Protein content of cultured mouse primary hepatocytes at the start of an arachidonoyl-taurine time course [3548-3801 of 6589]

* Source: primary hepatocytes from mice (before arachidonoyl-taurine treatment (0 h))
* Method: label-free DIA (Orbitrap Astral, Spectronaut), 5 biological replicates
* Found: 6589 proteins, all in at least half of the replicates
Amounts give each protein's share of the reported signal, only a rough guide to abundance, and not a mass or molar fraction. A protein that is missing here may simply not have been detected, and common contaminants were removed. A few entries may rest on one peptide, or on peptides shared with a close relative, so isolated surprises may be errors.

gene,abundance (ppm)
Trim30d,9.9
Mthfs,9.9
Prpsap1,9.9
Baz1a,9.9
Myo1e,9.9
Hfe,9.9
Skt,9.9
Arid1a,9.8
Nt5dc3,9.8
Bop1,9.8
Nelfe,9.8
Trip12,9.8
Cyp2d40,9.8
Plekha6,9.8
Ccdc167,9.8
Cct6b,9.8
Tomm7,9.8
Eci3,9.8
Ddah2,9.8
Tmem9,9.8
Ggt5,9.8
Mtmr10,9.8
Tmub2,9.8
Dhx37,9.8
Raet1d,9.7
Nop9,9.7
Pmvk,9.7
Tmem106a,9.7
Zc3hc1,9.7
Ykt6,9.7
Antkmt,9.7
Pcf11,9.7
Frg1,9.7
Gtf3c4,9.7
IntS13,9.7
Aatf,9.7
Tubb1,9.7
Col1a2,9.6
Rusf1,9.6
Crybg1,9.6
Gtf2h2,9.6
Hykk,9.6
Ap3d1,9.6
Abcf2,9.6
Luc7l,9.6
Wdr12,9.6
Slc39a1,9.6
Pdcd10,9.5
Cwc15,9.5
Taf5,9.5
Ube2m,9.5
Dnajc8,9.5
Ptrh1,9.5
Trmt112,9.5
Ppfia1,9.5
Nucb2,9.5
Cebpz,9.5
Tcea1,9.5
Uchl3,9.5
Ptgr2,9.5
Prorp,9.5
Cnp,9.5
Peak1,9.5
Slc25a17,9.5
Hipk2,9.4
Tmx4,9.4
Slc10a2,9.4
Snx8,9.4
Thoc6,9.4
Shroom2,9.4
Gtf3c2,9.4
Cyp2j6,9.4
Pip4p1,9.4
Adam17,9.4
Nelfcd,9.4
Dnajb9,9.4
Trip6,9.4
Fkbp9,9.4
Tlcd4,9.4
Gtf3c3,9.4
Sdr39u1,9.3
Irf2bp2,9.3
Ogfod3,9.3
Itih3,9.3
Rint1,9.3
Champ1,9.3
Dcaf8,9.3
Ints4,9.3
Spout1,9.3
Dync1i2,9.3
Eefsec,9.3
Ncbp3,9.3
Tmem209,9.3
Mta1,9.3
Tbca,9.3
Mki67,9.3
Ctdsp1,9.3
Znf281,9.2
Sft2d3,9.2
Pals1,9.2
Yipf1,9.2
Phactr4,9.2
Nol10,9.2
Chmp5,9.2
Mien1,9.2
Myorg,9.2
Pwp1,9.2
Bfar,9.2
Sugp1,9.2
Btf3,9.2
Srek1,9.2
Phyhd1,9.1
Polr2i,9.1
Polr2g,9.1
Ddx18,9.1
Nelfa,9.1
Gck,9.1
Nostrin,9.1
Derpc,9.1
Znfx1,9.1
Pxk,9.1
Vps26b,9.1
Arl15,9.1
Tp53bp2,9.1
Taf9,9.1
Cdc26,9.1
Rnf125,9.1
Bysl,9.1
Adam9,9.1
Adss2,9.1
Stxbp2,9
Abhd15,9
Stat1,9
Abcg5,9
Gpr180,9
Ranbp10,9
Dhrs13,9
Klhdc7a,9
Gspt2,9
Tmem259,9
Ufc1,9
Vps36,9
Aarsd1,9
Cops5,9
Mtmr1,9
Slc12a2,9
Polr2d,9
Cldnd1,8.9
Mt-Cyb,8.9
Slc38a2,8.9
Ttyh2,8.9
Anxa3,8.9
Mboat7,8.9
Lrrc57,8.9
Gga1,8.9
Prkar1a,8.9
Cnot7,8.9
Ints9,8.9
Zdhhc13,8.9
Mapk3,8.9
Polr1g,8.9
Glrx2,8.9
Myo6,8.9
Siglec1,8.9
Usp9x,8.9
Zc3h13,8.9
Golga3,8.8
Blmh,8.8
Tcea3,8.8
Mtmr4,8.8
Dhx30,8.8
Bag5,8.8
Cldn14,8.8
Wdr45b,8.8
Rnd3,8.8
Slc22a7,8.8
Ints3,8.8
Col12a1,8.8
Sult2a8,8.8
Rigi,8.8
Pigk,8.8
Bag6,8.8
Rab3d,8.8
Bak1,8.8
Bloc1s1,8.8
Utp15,8.8
Cbx4,8.8
Nfkb1,8.8
Ppme1,8.8
Abracl,8.8
Dapk1,8.8
Rbm6,8.8
Mtif3,8.8
Fuom,8.8
Ctdspl2,8.8
Rbx1,8.8
Dimt1,8.8
Macroh2a2,8.8
Mettl22,8.8
Naa15,8.7
Ppp4c,8.7
Snx1,8.7
H2-Q6,8.7
Sp100,8.7
Umps,8.7
Ascc2,8.7
Fggy,8.7
Zgpat,8.7
Alg11,8.7
Aplp2,8.7
Vma12,8.7
Magi1,8.7
Cul4a,8.7
Cacfd1,8.7
Igfbp4,8.7
Rufy1,8.7
Fcf1,8.7
Lsm5,8.6
Rpf2,8.6
Map7,8.6
Cfap20,8.6
Map1lc3b,8.6
Tmem141,8.6
Hsbp1,8.6
Epb41l1,8.6
Rcl1,8.6
Stat3,8.6
Vps13a,8.6
Arhgef7,8.6
Gpr108,8.6
Rrp7a,8.6
Pdcd5,8.6
Rab30,8.5
Cd274,8.5
App,8.5
Dpagt1,8.5
Nudt2,8.5
Trappc4,8.5
F12,8.5
Gcn1,8.5
Wars1,8.5
Sult1b1,8.5
F3,8.5
Zbp1,8.5
Baiap2l1,8.5
Syf2,8.5
Pip4k2a,8.5
Dhx29,8.5
Gtpbp8,8.5
Mat2b,8.4
Psd3,8.4
Kng2,8.4
Gdi1,8.4
Mapre3,8.4